**2,6-Dihydroxybenzoic acid**

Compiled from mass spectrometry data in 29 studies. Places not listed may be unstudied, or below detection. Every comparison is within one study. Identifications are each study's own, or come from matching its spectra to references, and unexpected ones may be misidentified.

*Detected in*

* blood plasma (Homo sapiens) [6 studies]
* blood serum (Mus musculus) [5 studies]
* blood serum (Homo sapiens) [2 studies]
* urine (Homo sapiens) [2 studies]
* right ventricle (Rattus norvegicus) [2 studies]
* edible part (Fragaria x ananassa) [1 study]
* edible part (Glycine max) [1 study]
* blood serum (Homo sapiens with Plasmodium falciparum) [1 study]
* jejunum lumen (Homo sapiens) [1 study]
* intestinal lumen (Homo sapiens) [1 study]
* stool (Homo sapiens) [1 study]
* feces (Homo sapiens) [1 study]
* edible part (Lactuca sativa) [1 study]
* cecal contents (Mus musculus with Bacteroides thetaiotaomicron with Collinsella aerofaciens with Eubacterium rectale with Parabacteroides distasonis with Edwardsiella tarda with Clostridium sporogenes) [1 study]
* cecal contents (Mus musculus with Bacteroides thetaiotaomicron) [1 study]
* cecal contents (Mus musculus with Clostridium sporogenes) [1 study]
* feces (Mus musculus with Bacteroides thetaiotaomicron with Collinsella aerofaciens with Eubacterium rectale with Parabacteroides distasonis with Edwardsiella tarda) [1 study]
* feces (Mus musculus with Bacteroides thetaiotaomicron with Collinsella aerofaciens with Eubacterium rectale with Parabacteroides distasonis with Edwardsiella tarda with Clostridium sporogenes) [1 study]
* feces (Mus musculus with Bacteroides thetaiotaomicron) [1 study]
* feces (Mus musculus with Clostridium sporogenes) [1 study]
* blood serum (Mus musculus with Bacteroides thetaiotaomicron with Collinsella aerofaciens with Eubacterium rectale with Parabacteroides distasonis with Edwardsiella tarda) [1 study]
* blood serum (Mus musculus with Bacteroides thetaiotaomicron with Collinsella aerofaciens with Eubacterium rectale with Parabacteroides distasonis with Edwardsiella tarda with Clostridium sporogenes) [1 study]
* blood serum (Mus musculus with Bacteroides thetaiotaomicron) [1 study]
* blood serum (Mus musculus with Clostridium sporogenes) [1 study]
* blood serum (Mus musculus with Citrobacter portucalensis) [1 study]
* urine (Mus musculus) [1 study]
* urine (Mus musculus with Bacteroides thetaiotaomicron with Collinsella aerofaciens with Eubacterium rectale with Parabacteroides distasonis with Edwardsiella tarda) [1 study]
* urine (Mus musculus with Bacteroides thetaiotaomicron with Collinsella aerofaciens with Eubacterium rectale with Parabacteroides distasonis with Edwardsiella tarda with Clostridium sporogenes) [1 study]
* urine (Mus musculus with Bacteroides thetaiotaomicron) [1 study]
* urine (Mus musculus with Clostridium sporogenes) [1 study]
* urine (Mus musculus with Citrobacter portucalensis) [1 study]
* blood plasma (Mus musculus) [1 study]
* blood plasma (Mus musculus with Plasmodium chabaudi) [1 study]
* cecum (Mus musculus with Escherichia coli) [1 study]
* cecum (Mus musculus) [1 study]
* heart (Mus musculus) [1 study]
* cecal contents (Mus musculus) [1 study]
* colon mucosa (Mus musculus) [1 study]
* bronchoalveolar lavage fluid (Mus musculus) [1 study]
* gastrocnemius muscle (Mus musculus) [1 study]
* edible part (Ocimum basilicum) [1 study]
* rumen fluid (Ovis aries) [1 study]
* leaf (Panicum maximum) [1 study]
* blood plasma (Rattus norvegicus) [1 study]
* edible part (Solanum lycopersicum) [1 study]
* edible part (Zea mays) [1 study]

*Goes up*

* serum of male C57BL/6 STAM-model mice at 4 weeks of age | STZ plus high-fat diet (STAM) vs control at 4 weeks of age | 2.6x (n=5)
* bronchoalveolar lavage fluid of adult male C57BL/6 mice | bleomycin (1 week) vs saline | 1.7x (n=6)
* bronchoalveolar lavage fluid of adult male C57BL/6 mice | bleomycin (2 weeks) vs saline | 4.8x (n=6)
* bronchoalveolar lavage fluid of adult male C57BL/6 mice | bleomycin (4 weeks) vs saline | 5.4x (n=6)
* cecal contents of adult male Swiss Webster mice | conventional microbiota vs germ-free | 8.2x (n=3)
* feces of adult male Swiss Webster mice | conventional microbiota vs germ-free | 7x (n=3)
* feces of adult male Swiss Webster mice | Bacteroides thetaiotaomicron mono-colonization vs germ-free | 3.3x (n=4)
* urine of healthy omnivorous adult women | 4-day vegetarian diet vs habitual omnivorous diet | 1.6x (n=35)

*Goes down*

* blood plasma of healthy adults with overweight or obesity | high-dose glucagon vs placebo, both at 71 h of infusion | 2.4x (n=10)
* serum of children | Plasmodium falciparum malaria vs before infection | 1.7x (n=99)
* serum of gnotobiotic male C57BL/6J mice | E. lenta AB12n2 colonization vs germ-free | 1.9x (n=4)
* serum of adult male C57BL/6J mice | offspring high-fat diet vs control diet, mothers on control diet | 6.5x (n=7)
* caecal contents of adult male conventional C57BL/6J mice | restraint stress (collected immediately) vs naive | 1.9x (n=7)
* caecal contents of adult male conventional C57BL/6J mice | restraint stress (collected 45 min later) vs naive | 2.3x (n=7)
* caecal contents of adult male colonized germ-free C57BL/6J mice | restraint stress (collected 45 min later) vs naive | 3.2x (n=7)
* luminal contents of the cecum of C57BL/6 mice | amoxicillin vs vehicle | 12x (n=6)
* luminal contents of the colon of C57BL/6 mice | amoxicillin vs vehicle | 6.7x (n=5)
* luminal contents of the distal small intestine of C57BL/6 mice | amoxicillin vs vehicle | 4.6x (n=6)
* human feces | colorectal adenoma vs healthy controls | 3.3x (n=30)
* human feces | colorectal cancer vs healthy controls | 2.5x (n=30)
* right ventricular free wall of adult male rats | monocrotaline with vehicle vs control | 1.9x (n=10)